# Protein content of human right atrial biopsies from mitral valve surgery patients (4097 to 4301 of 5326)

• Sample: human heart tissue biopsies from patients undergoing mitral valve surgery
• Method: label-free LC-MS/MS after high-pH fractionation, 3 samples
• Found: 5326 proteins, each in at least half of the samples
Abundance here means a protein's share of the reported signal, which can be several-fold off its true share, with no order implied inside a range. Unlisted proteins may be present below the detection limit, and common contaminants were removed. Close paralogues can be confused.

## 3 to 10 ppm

| symbol | name |
| --- | --- |
| ACBD5 | Acyl-CoA-binding domain-containing protein 5 |
| ADIPOQ | Adiponectin |
| ADPRH | ADP-ribosylhydrolase ARH1 |
| AGFG2 | Arf-GAP domain and FG repeat-containing protein 2 |
| AGPAT1 | 1-acyl-sn-glycerol-3-phosphate acyltransferase alpha |
| AHSP | Alpha-hemoglobin-stabilizing protein |
| AKR1D1 | Aldo-keto reductase family 1 member D1 |
| ALKBH5 | RNA demethylase ALKBH5 |
| APBB1 | Amyloid beta precursor protein binding family B member 1 |
| ATG4B | Cysteine protease ATG4B |
| BAIAP2 | BAR/IMD domain-containing adapter protein 2 |
| BID | BH3-interacting domain death agonist |
| CA8 | Carbonic anhydrase-related protein |
| CDH11 | Cadherin-11 |
| CHCHD5 | Coiled-coil-helix-coiled-coil-helix domain-containing protein 5 |
| CIAO1 | Probable cytosolic iron-sulfur protein assembly protein CIAO1 |
| COG1 | Conserved oligomeric Golgi complex subunit 1 |
| COG4 | component of oligomeric golgi complex 4 |
| COMMD6 | COMM domain-containing protein 6 |
| COX11 | Cytochrome c oxidase assembly protein COX11, mitochondrial |
| CPVL | Probable serine carboxypeptidase CPVL |
| CRLF3 | Cytokine receptor-like factor 3 |
| CRPPA | D-ribitol-5-phosphate cytidylyltransferase |
| CTSS | Cathepsin S |
| CUL7 | cullin 7 |
| DNAJB5 | DnaJ (Hsp40) homolog, subfamily B, member 5 |
| DNASE2 | Deoxyribonuclease-2-alpha |
| EFHD2 | EF-hand domain-containing protein D2 |
| EGFR | Epidermal growth factor receptor |
| EIF2B2 | Translation initiation factor eIF2B subunit beta |
| ENOSF1 | enolase superfamily member 1 |
| ERBIN | Erbin |
| ERMP1 | Endoplasmic reticulum metallopeptidase 1 |
| FAM213B | family with sequence similarity 213, member B |
| FAM98C | Protein FAM98C |
| FASTKD2 | FAST kinase domain-containing protein 2, mitochondrial |
| FASTKD5 | FAST kinase domain-containing protein 5, mitochondrial |
| FBXO22 | F-box only protein 22 |
| FERMT3 | Fermitin family homolog 3 |
| FETUB | Fetuin-B |
| FLYWCH2 | FLYWCH family member 2 |
| FOXRED1 | FAD-dependent oxidoreductase domain-containing protein 1 |
| GCC2 | GRIP and coiled-coil domain-containing protein 2 |
| GOLGA1 | Golgin subfamily A member 1 |
| GRK5 | G protein-coupled receptor kinase 5 |
| GULP1 | PTB domain-containing engulfment adapter protein 1 |
| HABP4 | Intracellular hyaluronan-binding protein 4 |
| HEG1 | Protein HEG homolog 1 |
| HMGCS1 | Hydroxymethylglutaryl-CoA synthase, cytoplasmic |
| IFT25 | Intraflagellar transport protein 25 homolog |
| IKBIP | Inhibitor of nuclear factor kappa-B kinase-interacting protein |
| INPP4A | inositol polyphosphate-4-phosphatase, type I, 107kDa |
| ISG15 | ISG15 ubiquitin-like modifier |
| ITM2B | integral membrane protein 2B |
| JCAD | Junctional cadherin 5-associated protein |
| KBTBD11 | Kelch repeat and BTB domain-containing protein 11 |
| KIAA1191 | Putative monooxygenase p33MONOX |
| KIF2A | Kinesin-like protein KIF2A |
| LGALS8 | Galectin-8 |
| LPCAT4 | Lysophospholipid acyltransferase LPCAT4 |
| LYN | Tyrosine-protein kinase Lyn |
| MAP4K4 | Mitogen-activated protein kinase kinase kinase kinase 4 |
| MASP1 | Mannan-binding lectin serine protease 1 |
| MGME1 | Mitochondrial genome maintenance exonuclease 1 |
| MLST8 | Target of rapamycin complex subunit LST8 |
| MRPL54 | Large ribosomal subunit protein mL54 |
| MTX3 | Metaxin-3 |
| MVK | mevalonate kinase |
| MYL6B | Myosin light chain 6B |
| MZT2B/MZT2A | Mitotic-spindle organizing protein 2B |
| NCDN | Neurochondrin |
| NCKIPSD | NCK-interacting protein with SH3 domain |
| NCOA7 | Nuclear receptor coactivator 7 |
| NGFR | Tumor necrosis factor receptor superfamily member 16 |
| PACSIN1 | Protein kinase C and casein kinase substrate in neurons protein 1 |
| PAMR1 | Inactive serine protease PAMR1 |
| PDGFRA | Platelet-derived growth factor receptor alpha |
| PIGK | GPI-anchor transamidase |
| PIP4P2 | Type 2 phosphatidylinositol 4,5-bisphosphate 4-phosphatase |
| PLA2G15 | Lysosomal phospholipase A and acyltransferase |
| PLRG1 | Pleiotropic regulator 1 |
| PLXND1 | Plexin-D1 |
| PPP6R1 | Serine/threonine-protein phosphatase 6 regulatory subunit 1 |
| PRKCE | Protein kinase C epsilon type |
| PRKG2 | cGMP-dependent protein kinase 2 |
| PRTFDC1 | Phosphoribosyltransferase domain-containing protein 1 |
| PRUNE2 | Protein prune homolog 2 |
| PSMB9 | Proteasome subunit beta type-9 |
| PTBP2 | Polypyrimidine tract-binding protein 2 |
| PTPRA | protein tyrosine phosphatase, receptor type, A |
| PUS1 | Pseudouridylate synthase 1 homolog |
| RAB34 | RAB34, member RAS oncogene family |
| RAB4B | Ras-related protein Rab-4B |
| RASAL2 | Ras GTPase-activating protein nGAP |
| RBFA | Putative ribosome-binding factor A, mitochondrial |
| RBMS1 | RNA-binding motif, single-stranded-interacting protein 1 |
| RCC1 | Regulator of chromosome condensation |
| REEP2 | Receptor expression-enhancing protein 2 |
| RIGI | Antiviral innate immune response receptor RIG-I |
| RIPK2 | Receptor-interacting serine/threonine-protein kinase 2 |
| RPS29 | Small ribosomal subunit protein uS14 |
| RRAGC | Ras-related GTP-binding protein C |
| SART1 | U4/U6.U5 tri-snRNP-associated protein 1 |
| SEC24A | Protein transport protein Sec24A |
| SEPSECS | O-phosphoseryl-tRNA(Sec) selenium transferase |
| SF3B6 | Splicing factor 3B subunit 6 |
| SIL1 | Nucleotide exchange factor SIL1 |
| SLC39A14 | Metal cation symporter ZIP14 |
| SNX17 | Sorting nexin-17 |
| SSRP1 | FACT complex subunit SSRP1 |
| STK3 | Serine/threonine-protein kinase 3 |
| STK38 | Serine/threonine-protein kinase 38 |
| TCF25 | Ribosome quality control complex subunit TCF25 |
| TEFM | Transcription elongation factor, mitochondrial |
| TEP1 | Telomerase protein component 1 |
| TIMP2 | Metalloproteinase inhibitor 2 |
| TM7SF2 | Delta(14)-sterol reductase TM7SF2 |
| TOMM5 | Mitochondrial import receptor subunit TOM5 homolog |
| TOR1B | Torsin-1B |
| TRAFD1 | TRAF-type zinc finger domain-containing protein 1 |
| TRAPPC13 | Trafficking protein particle complex subunit 13 |
| TRAPPC2L | Trafficking protein particle complex subunit 2-like protein |
| TRMT1 | tRNA (guanine(26)-N(2))-dimethyltransferase |
| TSPAN14 | Tetraspanin-14 |
| TSSC4 | U5 small nuclear ribonucleoprotein TSSC4 |
| TUBGCP3 | Gamma-tubulin complex component 3 |
| UBE2H | Ubiquitin-conjugating enzyme E2 H |
| UBLCP1 | Ubiquitin-like domain-containing CTD phosphatase 1 |
| UBXN7 | UBX domain-containing protein 7 |
| ULK3 | Serine/threonine-protein kinase ULK3 |
| UPRT | Uracil phosphoribosyltransferase homolog |
| VASN | Vasorin |
| VPS33B | Vacuolar protein sorting-associated protein 33B |
| VPS52 | Vacuolar protein sorting-associated protein 52 homolog |
| WASHC3 | WASH complex subunit 3 |
| WDSUB1 | WD repeat, SAM and U-box domain-containing protein 1 |

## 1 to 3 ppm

| gene | description |
| --- | --- |
| ALG5 | Dolichyl-phosphate beta-glucosyltransferase |
| ANPEP | Aminopeptidase N |
| APOF | Apolipoprotein F |
| ARL15 | ADP-ribosylation factor-like protein 15 |
| ATP8A1 | Phospholipid-transporting ATPase IA |
| ATXN10 | Ataxin-10 |
| BACC1 | BPTF-associated chromatin complex component 1 |
| C6orf136 | Uncharacterized protein C6orf136 |
| CACNB2 | Voltage-dependent L-type calcium channel subunit beta-2 |
| CD58 | Lymphocyte function-associated antigen 3 |
| CDC34 | Ubiquitin-conjugating enzyme E2 R1 |
| CHPT1 | Cholinephosphotransferase 1 |
| CLPTM1 | Putative lipid scramblase CLPTM1 |
| CNOT1 | CCR4-NOT transcription complex subunit 1 |
| CPNE2 | Copine-2 |
| DAPK2 | Death-associated protein kinase 2 |
| DTNB | Dystrobrevin beta |
| DTX3L | E3 ubiquitin-protein ligase DTX3L |
| DUSP23 | Dual specificity protein phosphatase 23 |
| FBP1 | Fructose-1,6-bisphosphatase 1 |
| FGGY | FGGY carbohydrate kinase domain-containing protein |
| GAP43 | Neuromodulin |
| GDAP1 | Ganglioside-induced differentiation-associated protein 1 |
| GGT1 | Glutathione hydrolase 1 proenzyme |
| GHDC | GH3 domain-containing protein |
| GIMAP7 | GTPase IMAP family member 7 |
| GMFG | Glia maturation factor gamma |
| GNG10 | Guanine nucleotide-binding protein G(I)/G(S)/G(O) subunit gamma-10 |
| GSTM4 | Glutathione S-transferase Mu 4 |
| HSF1 | Heat shock factor protein 1 |
| IPO9 | Importin-9 |
| ITGB3 | Integrin beta-3 |
| KCTD10/TNFAIP1 | BTB/POZ domain-containing adapter for CUL3-mediated RhoA degradation protein 3 |
| LEMD3 | Inner nuclear membrane protein Man1 |
| LYRM2 | LYR motif-containing protein 2 |
| MCRIP1 | family with sequence similarity 195, member B |
| MELTF | Melanotransferrin |
| MRPL33 | Large ribosomal subunit protein bL33m |
| MRPL52 | Large ribosomal subunit protein mL52 |
| NFKB2 | Nuclear factor NF-kappa-B p100 subunit |
| NUMBL | Numb-like protein |
| OXNAD1 | Oxidoreductase NAD-binding domain-containing protein 1 |
| PALS2 | Protein PALS2 |
| PARVB | Beta-parvin |
| PBLD | Phenazine biosynthesis-like domain-containing protein |
| PDE4D | 3',5'-cyclic-AMP phosphodiesterase 4D |
| PIK3R4 | Phosphoinositide 3-kinase regulatory subunit 4 |
| PPDPF | Pancreatic progenitor cell differentiation and proliferation factor |
| RBM10 | RNA-binding protein 10 |
| RING1 | E3 ubiquitin-protein ligase RING1 |
| RIPOR1 | Rho family-interacting cell polarization regulator 1 |
| ROR2 | Tyrosine-protein kinase transmembrane receptor ROR2 |
| RPRD1A | Regulation of nuclear pre-mRNA domain-containing protein 1A |
| SLC27A4 | Long-chain fatty acid transport protein 4 |
| THEM4 | Acyl-coenzyme A thioesterase THEM4 |
| THOC5 | THO complex subunit 5 |
| TM9SF2 | Transmembrane 9 superfamily member 2 |
| TMEM30A | Cell cycle control protein 50A |
| TOMM34 | Mitochondrial import receptor subunit TOM34 |
| TRIM2 | Tripartite motif-containing protein 2 |
| UBR2 | E3 ubiquitin-protein ligase UBR2 |
| UQCC4 | Ubiquinol-cytochrome c reductase complex assembly factor 4 |
| VPS41 | Vacuolar protein sorting-associated protein 41 homolog |
| WDR12 | Ribosome biogenesis protein WDR12 |
| WDR47 | WD repeat-containing protein 47 |
| YTHDF2 | YTH domain-containing family protein 2 |
| ZC3HAV1L | Zinc finger CCCH-type antiviral protein 1-like |
| ZFAND1 | AN1-type zinc finger protein 1 |
| ZNF330 | Zinc finger protein 330 |